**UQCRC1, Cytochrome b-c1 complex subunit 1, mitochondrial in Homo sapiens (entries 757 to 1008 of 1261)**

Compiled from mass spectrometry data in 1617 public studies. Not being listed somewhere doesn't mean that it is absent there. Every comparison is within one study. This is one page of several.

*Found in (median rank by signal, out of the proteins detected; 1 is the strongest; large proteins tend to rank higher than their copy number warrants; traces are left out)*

- LN-18 cells: no. 650 of 2300 (1 study)
- fibroblastic foci: no. 610 of 2000 (2 studies, 420 to 800)
- circulating osteoprogenitor cells: no. 730 of 2900 (1 study)
- COR-L24 cells: no. 1300 of 8500 (1 study)
- ES-2 cells: no. 960 of 4800 (1 study)
- brain endothelial cells: no. 1300 of 8500 (1 study)
- K029A cells: no. 1100 of 6600 (1 study)
- myoblasts (Homo sapiens with Zika virus): no. 790 of 3300 (1 study)
- melanoma tumor: no. 720 of 2700 (1 study)
- CFPAC-1 cells: no. 650 of 2200 (2 studies, 540 to 760)
- blood: no. 820 of 3400 (1 study)
- dermal microvascular endothelial cells: no. 1100 of 6700 (2 studies, 870 to 1400)
- RD cells (Homo sapiens with Enterovirus A71): no. 720 of 2600 (1 study)
- epiretinal membrane: no. 480 of 1200 (1 study)
- ovarian clear cell carcinoma cells: no. 1100 of 6100 (1 study)
- epithelium overlying fibroblastic foci: no. 710 of 2500 (1 study)
- H441 cells: no. 1200 of 7600 (3 studies, 1100 to 1500)
- hESC-derived organoids: no. 1200 of 7200 (1 study)
- ARPE-19 cells: no. 1200 of 6600 (2 studies, 1000 to 1300)
- kidney endothelial cells: no. 1300 of 8500 (1 study)
- liver microtissues: no. 520 of 1300 (1 study)
- trophectoderm stem cells: no. 790 of 3000 (1 study)
- liver endothelial cells: no. 1300 of 8400 (1 study)
- lymph node: no. 650 of 2000 (1 study)
- SCC61 cells: no. 840 of 3300 (1 study)
- articular chondrocytes: no. 1200 of 7200 (1 study)
- telencephalic organoids: no. 1100 of 5900 (1 study)
- SK-OV-3 cells: no. 910 of 3900 (5 studies, 490 to 1100)
- OPM-2 cells: no. 1300 of 8100 (1 study)
- endometrial organoids: no. 480 of 1100 (1 study)
- 1BR3-hTERT cells: no. 1300 of 7400 (1 study)
- cardiac endothelial cells: no. 1400 of 8400 (1 study)
- iPSC-derived cardiomyocyte differentiation culture: no. 980 of 4400 (1 study)
- blood neutrophils: no. 920 of 3800 (9 studies, middle half 780 to 1400)
- HEK293T cells (Homo sapiens with Human immunodeficiency virus 1): no. 420 of 800 (1 study)
- kidney organoids: no. 930 of 3800 (2 studies, 370 to 1500)
- KGN cells: no. 960 of 4100 (3 studies, 810 to 960)
- A549 cells (Homo sapiens with Simian adenovirus Y25 with Severe acute respiratory syndrome coronavirus 2): no. 1200 of 6400 (1 study)
- mammary gland: no. 460 of 950 (1 study)
- neutrophils: no. 840 of 3100 (4 studies, 690 to 930)
- Caki-1 cells: no. 710 of 2200 (3 studies, 620 to 730)
- ChiPS4 cells: no. 950 of 3900 (1 study)
- sural nerve: no. 470 of 920 (1 study)
- luminal progenitor cells: no. 1200 of 5800 (1 study)
- SNU-423 cells: no. 1300 of 6600 (1 study)
- bone marrow stromal stem cells: no. 960 of 3700 (1 study)
- HFFF-TERT fibroblasts: no. 1300 of 6900 (2 studies, 1000 to 1600)
- THP-1 macrophages (Homo sapiens with Vaccinia virus): no. 1300 of 7200 (1 study)
- olfactory mucosa: no. 930 of 3300 (1 study)
- C3A cells: no. 950 of 3400 (1 study)
- HFFF-TERT fibroblasts (Homo sapiens with Vaccinia virus): no. 1300 of 6900 (2 studies, 1100 to 1600)
- blood outgrowth endothelial cells: no. 1500 of 8300 (1 study)
- RERF-LC-KJ cells: no. 930 of 3300 (1 study)
- iPSC-derived neuronal cells: no. 1400 of 7600 (1 study)
- HD-MB03 cells: no. 1100 of 4300 (2 studies, 890 to 1300)
- cardiac fibroblasts: no. 930 of 3200 (2 studies, 640 to 1200)
- MCF7 and T47D cells: no. 1400 of 7400 (1 study)
- giant cell tumor of bone cells: no. 1400 of 7000 (1 study)
- stratum corneum: no. 980 of 3500 (1 study)
- triple-negative breast cancer cells: no. 800 of 2300 (1 study)
- testis: no. 1000 of 3900 (2 studies, 560 to 1500)
- endometrial stromal cells: no. 600 of 1300 (1 study)
- osteoblasts: no. 1400 of 7100 (1 study)
- HaCaT cells (Homo sapiens with Human alphaherpesvirus 1): no. 1300 of 5800 (1 study)
- alveoli: no. 640 of 1400 (1 study)
- oral squamous cell carcinoma tissue: no. 700 of 1700 (1 study)
- amnion: no. 780 of 2100 (1 study)
- carotid atherosclerotic plaque: no. 950 of 3000 (2 studies, 590 to 1300)
- myotubes: no. 870 of 2500 (3 studies, 410 to 960)
- synovial fibroblasts: no. 1100 of 4100 (2 studies, 750 to 1500)
- osteosarcoma cells: no. 1500 of 7100 (1 study)
- MDA-MB-231-LM2 cells: no. 1300 of 5600 (1 study)
- Flp-In 293 cells: no. 1500 of 7700 (1 study)
- fibroblasts (Homo sapiens with Murine respirovirus): no. 1500 of 7300 (1 study)
- HCC827 cells: no. 1200 of 4500 (2 studies, 300 to 2100)
- uterosacral ligament: no. 520 of 870 (1 study)
- SK-HEP-1 cells: no. 1100 of 3600 (1 study)
- HCA2 fibroblasts: no. 790 of 2000 (1 study)
- saliva: no. 620 of 1200 (1 study)
- B cells: no. 1200 of 4400 (2 studies, 560 to 1800)
- saliva (microbial community with Homo sapiens): no. 610 of 1100 (1 study)
- MDA-MB-436 cells: no. 750 of 1600 (1 study)
- myoblasts: no. 970 of 2700 (2 studies, 810 to 1100)
- pancreatic tumor stroma: no. 830 of 1900 (1 study)
- MRC-5 cells (Homo sapiens with Simian adenovirus Y25 with Severe acute respiratory syndrome coronavirus 2): no. 1500 of 5900 (1 study)
- SiHa cells: no. 720 of 1400 (1 study)
- maternal-fetal contact region: no. 670 of 1200 (1 study)
- aortic endothelial cells: no. 1500 of 6100 (2 studies, 1300 to 1800)
- HMEC-1 cells: no. 1100 of 3300 (1 study)
- ABC-1 cells: no. 1100 of 3300 (1 study)
- choroid plexus organoids: no. 1600 of 6300 (1 study)
- iPSC-derived neural stem cells (Homo sapiens with Zika virus): no. 760 of 1500 (1 study)
- stem cell-derived cerebral organoids: no. 1500 of 5600 (1 study)
- HCC38 cells: no. 630 of 960 (1 study)
- SQ20B cells: no. 1200 of 3200 (1 study)
- WI-38 cells: no. 1000 of 2500 (1 study)
- iPSC-derived neural stem cells (Homo sapiens with Dengue virus): no. 790 of 1500 (1 study)
- iPSC-derived neural stem cells: no. 800 of 1500 (1 study)
- semen: no. 880 of 1800 (1 study)
- embryo: no. 720 of 1200 (1 study)
- Flp-In T-REx 293 cells: no. 1900 of 8300 (1 study)
- MRC-5 cells: no. 1300 of 3500 (3 studies, 390 to 1500)
- foreskin fibroblasts: no. 1200 of 3000 (3 studies, 590 to 2300)
- embryoid bodies: no. 1800 of 7200 (1 study)
- sputum: no. 1000 of 2200 (2 studies, 890 to 1200)
- mesangial cells: no. 1800 of 6800 (1 study)
- pleura: no. 1700 of 5500 (1 study)
- metastatic tumor: no. 1100 of 2100 (1 study)
- TIG-3 cells: no. 1900 of 6700 (1 study)
- bile: no. 1100 of 2000 (2 studies)
- bone marrow mesenchymal progenitor cells: no. 1500 of 3500 (1 study)
- pancreatic stroma: no. 1200 of 2000 (1 study)
- podocytes: no. 1400 of 2700 (2 studies, 820 to 2000)
- iPSC-derived midbrain progenitor cells: no. 2200 of 6700 (1 study)
- gingival crevicular fluid (Homo sapiens with microbial community): no. 1400 of 2500 (1 study)
- LM2 cells: no. 2700 of 7400 (1 study)
- dental plaque (microbial community with Homo sapiens): no. 1600 of 2500 (1 study)
- OCI cells: no. 1800 of 2900 (1 study)
- spleen: no. 1900 of 3200 (1 study)
- BJ fibroblasts: no. 1700 of 2500 (1 study)
- CHME3 cells: no. 2200 of 3800 (1 study)
- mammary epithelial and breast cancer cell lines: no. 2500 of 4300 (1 study)
- mammary xenograft tumor (Homo sapiens with Mus musculus): no. 3900 of 8100 (1 study)

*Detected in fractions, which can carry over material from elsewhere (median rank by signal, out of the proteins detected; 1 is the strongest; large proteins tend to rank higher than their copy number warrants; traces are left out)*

- HCT116 cells, mitochondria: no. 16 of 1900 (2 studies, 7 to 25)
- kidney tubulointerstitium, cellular fraction: no. 18 of 2000 (1 study)
- K562 cells, mitochondria: no. 23 of 3100 (1 study)
- MCF-12F cells, mitochondria: no. 25 of 2100 (1 study)
- retina, RIPA buffer extract: no. 37 of 4600 (1 study)
- T47D cells, mitochondria: no. 25 of 2100 (1 study)
- U2OS cells, mitochondria-enriched membranes: no. 36 of 3900 (1 study)
- skeletal muscle, mitochondria-enriched fraction: no. 20 of 1100 (1 study)
- substantia nigra, synaptosomes: no. 20 of 1100 (1 study)
- U2OS cells, mitochondrial membranes: no. 40 of 3600 (1 study)
- glomerulus, cellular fraction: no. 36 of 2300 (1 study)
- SH-SY5Y cells, mitochondria: no. 42 of 3000 (1 study)
- induced pluripotent stem cells, mitochondria-enriched membranes: no. 53 of 3300 (1 study)
- MDA-MB-231 cells, mitochondria: no. 43 of 2100 (1 study)
- U2OS cells, mitochondria: no. 47 of 2100 (1 study)
- HAP1 cells, mitochondria: no. 56 of 2700 (1 study)
- angular gyrus, Sarkosyl-soluble fraction: no. 72 of 4000 (1 study)
- HEK293T cells, mitochondria: no. 63 of 2800 (3 studies, 39 to 120)
- fibroblasts, mitochondria: no. 58 of 2300 (1 study)
- HEK293 cells, mitochondria: no. 65 of 2900 (7 studies, 22 to 170)
- HepG2 cells, mitochondria: no. 50 of 1700 (1 study)
- lung adenocarcinoma cell lines, membranes: no. 65 of 2200 (1 study)
- neuroblastoma xenograft, plasma membrane: no. 95 of 4300 (1 study)
- Caco-2 cells, membranes: no. 82 of 2600 (1 study)
- skin, amyloid fibril extract: no. 69 of 1900 (1 study)
- brain, extracellular matrix: no. 60 of 1200 (1 study)
- HCT116 cells, membranes: no. 98 of 3100 (2 studies, 66 to 130)
- retinal pigment epithelium, mitochondria-enriched fraction: no. 130 of 4100 (1 study)
- umbilical vein endothelial cells, mitochondria: no. 110 of 2900 (1 study)
- MCF7 cells, membrane and organelle fraction: no. 88 of 1800 (1 study)
- SK-N-AS cells, plasma membrane: no. 140 of 4400 (1 study)
- MDA-MB-231 cells, membranes: no. 140 of 4300 (1 study)
- K562 cells, mitochondria insoluble fraction: no. 110 of 2700 (1 study)
- SK-BR-3 cells, membranes: no. 130 of 2500 (1 study)
- Kelly cells, plasma membrane: no. 150 of 3400 (1 study)
- brain white matter, myelin: no. 170 of 4600 (1 study)
- HL-60 cells, nucleus: no. 99 of 1300 (1 study)
- kidney organoids, cellular fraction: no. 180 of 4100 (1 study)
- cerebral cortex, insoluble fraction: no. 97 of 1200 (1 study)
- LAPC-4 cells, extracellular vesicles: no. 210 of 5600 (1 study)
- spinal cord, synaptoneurosomes: no. 210 of 5500 (1 study)
- activated naive B cells, membranes: no. 48 of 290 (1 study)
- HEK293T cells, gel filtration complex fractions: no. 120 of 1500 (1 study)
- aorta, anion exchange late peak: no. 120 of 1700 (1 study)
- fetal cortex cerebroids, soluble ECM fraction: no. 160 of 2800 (1 study)
- cerebral cortex, synaptoneurosomes: no. 220 of 5400 (1 study)
- liver, low-speed pellet: no. 180 of 3600 (1 study)
- cerebral cortex, microvessels: no. 240 of 6100 (1 study)
- fibroblasts, mitochondria-enriched membranes: no. 180 of 3100 (1 study)
- substantia nigra pars compacta, neuromelanin granules: no. 110 of 1200 (1 study)
- IMR-5 cells, plasma membrane: no. 220 of 4500 (1 study)
- fetal cortex cerebroids, insoluble extracellular matrix fraction: no. 160 of 2500 (1 study)
- middle frontal gyrus, membranes: no. 130 of 1700 (1 study)
- PNT2 cells, membranes: no. 180 of 3000 (1 study)
- liver, microsomes: no. 210 of 3800 (1 study)
- MCF7 cells, nucleus: no. 110 of 980 (1 study)
- glioblastoma cells, mitochondria-associated membranes: no. 300 of 7500 (1 study)
- kidney organoids, extracellular matrix: no. 200 of 3500 (1 study)
- melanoma cells, 40S ribosomal subunits: no. 76 of 460 (1 study)
- SH-SY5Y cells, extracellular neuromelanin-like granules: no. 160 of 1900 (1 study)
- 16HBE14o- cells, microvesicles: no. 230 of 3800 (1 study)
- adipocytes, mitochondria: no. 170 of 2000 (1 study)
- HEK293 cells, soluble fraction: no. 250 of 4300 (1 study)
- SHEP21N cells, membranes: no. 220 of 3200 (1 study)
- PC-3 cells, membranes: no. 270 of 4600 (1 study)
- MDS-L cells, nucleus: no. 200 of 2400 (1 study)
- RPMI 8226 cells, cell surface: no. 220 of 2900 (2 studies, 160 to 280)
- MM.1S cells, cell surface: no. 220 of 2900 (1 study)
- iPSC-derived cortical neurons, insoluble fraction: no. 240 of 3200 (1 study)
- NCI-H358 tumoroids, extracellular matrix extract: no. 210 of 2500 (1 study)
- HCT116 cells, cytoplasm: no. 240 of 2700 (1 study)
- liver, RIPA-soluble fraction: no. 220 of 2200 (1 study)
- K562 cells, mitochondria soluble fraction: no. 220 of 2200 (1 study)
- HEK293 cells, exported nanoparticle-condensate complexes: no. 240 of 2500 (1 study)
- BEL-1 cells, cell surface: no. 230 of 2300 (1 study)
- HEK293F cells, microsomes: no. 280 of 3500 (1 study)
- myeloma plasma cells, cell surface: no. 210 of 2000 (1 study)
- kidney tubulointerstitium, extracellular matrix-enriched fraction: no. 190 of 1500 (1 study)
- substantia nigra, neuromelanin granules: no. 210 of 1800 (1 study)
- HCT116 cells, nucleus: no. 270 of 3100 (4 studies, 84 to 430)
- brain microvessels, microvessels: no. 200 of 1600 (1 study)
- BV-173 cells, cell surface: no. 250 of 2500 (1 study)
- DOK cells, migrasomes: no. 240 of 2300 (1 study)
- dermal fibroblasts, extracellular matrix: no. 190 of 1400 (1 study)
- gastric mucus, mucus: no. 160 of 970 (1 study)
- angular gyrus, sarkosyl-insoluble fraction: no. 460 of 7500 (1 study)
- skin, soluble ECM extract: no. 140 of 700 (1 study)
- NCCIT cells, membranes: no. 320 of 3400 (1 study)
- MOLM-13 cells, mitochondria: no. 260 of 2100 (1 study)
- SiHa cells, cytoplasm: no. 260 of 2200 (1 study)
- engineered vascular tissue, ECM-enriched extract (guanidine): no. 540 of 7800 (1 study)
- pancreatic cancer cell lines, nucleus: no. 330 of 2800 (1 study)
- vascular smooth muscle cells, extracellular matrix: no. 140 of 480 (1 study)
- K562 cells, SMA-resistant membranes: no. 170 of 710 (1 study)
- iPSC-derived motor neurons, synaptosomes: no. 360 of 3300 (1 study)
- SK-N-BE(2)-C cells, plasma membrane: no. 440 of 4900 (1 study)
- trophectoderm stem cells, nanovesicles: no. 290 of 2100 (1 study)
- HL-60 cells, SMA-resistant membranes: no. 240 of 1400 (1 study)
- RPE1 cells, chromatin: no. 450 of 4600 (1 study)
- engineered vascular tissue, soluble extract: no. 600 of 8100 (1 study)
- fibroblasts, organelles: no. 540 of 6700 (1 study)
- NALM-6 cells, SMA-resistant membranes: no. 160 of 580 (1 study)
- RS4;11 cells, cell surface: no. 350 of 2600 (1 study)
- L363 cells, cell surface: no. 370 of 3000 (1 study)
- metastatic melanoma tissue, extracellular vesicles: no. 540 of 6000 (1 study)
- pancreatic cancer cell lines, cell surface: no. 420 of 3600 (1 study)
- NGP cells, plasma membrane: no. 520 of 5500 (1 study)
- adipocytes, extracellular vesicles: no. 220 of 920 (1 study)
- C-33 A cells, cytoplasm: no. 350 of 2300 (1 study)
- KOPN-8 cells, cell surface: no. 340 of 2100 (1 study)
- virions (Human betaherpesvirus 5 with Homo sapiens): no. 350 of 2300 (2 studies, 300 to 400)
- frontal cortex, extracellular matrix: no. 220 of 900 (1 study)
- KBM-7 cells, chromatin: no. 420 of 3200 (1 study)
- BLaER1 cells, chromatin: no. 520 of 4800 (1 study)
- EBV B lymphoblastoid cells, cell surface: no. 390 of 2700 (1 study)
- hippocampus, lysis buffer extract: no. 500 of 4300 (1 study)
- fibroblasts, organelles (Homo sapiens with Murine respirovirus): no. 620 of 6700 (1 study)
- MCF-7 cells, extracellular vesicles: no. 350 of 2100 (1 study)
- fibroblasts, nucleus (Homo sapiens with Murine respirovirus): no. 630 of 6600 (1 study)
- AMO-1 cells, cell surface: no. 400 of 2600 (3 studies, 200 to 490)
- cerebral cortex, sarkosyl-insoluble fraction: no. 340 of 1800 (1 study)
- prefrontal cortex, large extracellular vesicles: no. 260 of 1100 (1 study)
- fibroblasts, nucleus: no. 650 of 6600 (1 study)
- NLF cells, plasma membrane: no. 530 of 4300 (1 study)
- Jurkat cells, nucleus: no. 360 of 1900 (1 study)
- rhabdomyosarcoma cells, membranes: no. 550 of 4500 (1 study)
- SH-SY5Y cells, plasma membrane: no. 580 of 4600 (1 study)
- lung, insoluble fraction: no. 320 of 1400 (1 study)
- SH-SY5Y cells, cell surface: no. 410 of 2300 (1 study)